# Chlorocebus sabaeus SERPINB6 (Serpin family B member 6) [A0A0D9R4D9]

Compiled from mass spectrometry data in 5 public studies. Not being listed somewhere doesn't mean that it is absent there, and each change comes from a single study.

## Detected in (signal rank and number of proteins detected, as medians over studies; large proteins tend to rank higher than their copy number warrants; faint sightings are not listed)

COS-7 cells	rank 950 of 7900 (1 study)
Vero E6 cells (Chlorocebus sabaeus with Severe acute respiratory syndrome coronavirus 2)	rank 1300 of 3400 (4 studies, 1100 to 2400)
Vero E6 cells	rank 2600 of 6100 (1 study)